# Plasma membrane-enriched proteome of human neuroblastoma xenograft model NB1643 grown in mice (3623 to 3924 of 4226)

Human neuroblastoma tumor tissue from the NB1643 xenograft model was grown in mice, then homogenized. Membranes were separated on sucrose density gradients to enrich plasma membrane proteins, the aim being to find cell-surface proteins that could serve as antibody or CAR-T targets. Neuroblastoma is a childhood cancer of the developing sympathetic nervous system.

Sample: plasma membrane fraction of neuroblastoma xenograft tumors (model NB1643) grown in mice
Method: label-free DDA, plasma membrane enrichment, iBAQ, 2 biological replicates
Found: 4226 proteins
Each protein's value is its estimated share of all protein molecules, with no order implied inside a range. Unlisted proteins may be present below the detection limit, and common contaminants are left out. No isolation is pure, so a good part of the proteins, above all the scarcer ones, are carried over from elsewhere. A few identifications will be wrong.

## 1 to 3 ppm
AAK1
ABCB4
ABCF2
ABHD17C
ACBD5
ACBD6
ACO1
ACOT9
AFAP1
ANAPC4
ANAPC7
ANGPTL2
ANKRD13A
AP4E1
AQR
ARFGAP2
ARFGEF2
ARHGEF1
ARL6IP4
ARMC6
ARV1
ASMTL
ASPHD1
B4GALT3
BAZ1B
BBS1
BCAP29
BCLAF1
BMS1
BORCS6
BUD31
BYSL
CACNA1B
CARM1
CCAR1
CCDC22
CCDC88C
CCNYL1
CD93
CDC16
CDK9
CEP131
CHD1L
CHD3
CHMP7
CLSTN2
CNTN3
COG1
COMMD10
CPSF2
CTCF
CTTNBP2NL
CYP2U1
DAB2IP
DARS2
DDX18
DDX51
DGKB
DHPS
DIP2B
DIP2C
DNAAF5
DNAJC7
DPY19L3
DTNB
DTX3L
DYSF
ECE1
ECT2
EEF1E1
EFCAB14
EFR3A
EGFR
EHHADH
EIF2B5
EMB
EPB41L2
EVI5L
EXOC6
EXOC6B
EXOC8
EXT2
FBXW11
FLII
FLRT3
FN1
FUT11
FUT8
FXR2
GAK
GDAP2
GFPT2
GINS3
GLB1L2
GLCCI1
GNE
GOPC
GPR158
GRAMD1A
GRK3
GTF2B
GTF2E2
HDLBP
HEATR5B
HECTD3
HECTD4
HIP1R
HNRNPH2
HOOK3
HTATSF1
INTS7
IRF2BP1
ISL1
ITGB1BP1
ITGB2
JPH4
KCNH2
KCNMA1
KDM3B
KIF11
KIF5A
KIFAP3
KSR1
LIMA1
LINGO1
LOX
LRCH1
LRCH4
LRFN1
LRFN3
LRIG2
LRRFIP1
LSM4
LUC7L
MACO1
MAGED1
MAP7D1
MAPK14
MAPK7
MED23
MED4
MFGE8
MIEF1
MITD1
MMUT
MORC2
MORF4L2
MRPL15
MRPS31
MRPS34
MTMR9
MTOR
MYLK
MYO18A
NARS2
NAT10
NCAPD3
NCAPG2
NF1
NF2
NGLY1
NIBAN2
NMD3
NMNAT2
NOL6
NRCAM
NUDCD1
NUP153
OGDHL
OGT
OSBPL11
PANK4
PBRM1
PDLIM4
PGM2L1
PI4KB
PIGG
PIK3R4
PIP5K1A
PKIA
PKN1
PLCB1
PLCB3
PLEC
PLOD2
PNN
PNPLA8
POLD1
POLDIP3
POLE
PPEF1
PPFIBP1
PPIP5K2
PPP1R12A
PPP2R5C
PPP4R3A
PRPF40A
PRPH
PRXL2B
PSME4
PTEN
PTK2
PTPRG
PXN
QRICH1
RAB4B
RABGGTA
RABL3
RADIL
RAF1
RAI14
RALGAPB
RAPGEF6
RAPH1
RASA1
RASA2
RASA3
RASAL2
RBM22
RBM26
RFFL
RGPD3/RGPD4
RHOJ
RIMBP2
RIOK1
RNF40
ROCK1
RPAP3
RPL7L1
RRP12
RRS1
RTTN
RUFY2
S1PR2
SCFD2
SCRN3
SEC24A
SGCB
SIN3A
SKIC3
SLC16A10
SLC30A4
SLC39A1
SLC8A3
SLCO3A1
SLMAP
SMAD1
SMG1
SNX18
SORBS1
SORCS3
SPPL3
SPTA1
SRPK2
STAT2
STIM2
SUPT5H
TAF10
TAMM41
TAOK2
TBK1
TCF25
TENM1
TEX2
THADA
THNSL1
THOP1
TIA1
TLE3
TM9SF1
TNKS1BP1
TOMM34
TPR
TRIM46
TRIP12
TRIR
TTC1
TTI1
TXNDC16
UBE4A
UBR7
UNC45A
URI1
USP11
USP9Y
VCPIP1
VPS33B
VPS35L
WAPL
WASHC2A
WDR44
WDR5
WFS1
WTAP
ZFHX3
ZMYM2
ZNF326
ZNF622
ZNF787
ZSWIM8
ZWILCH
ZYG11B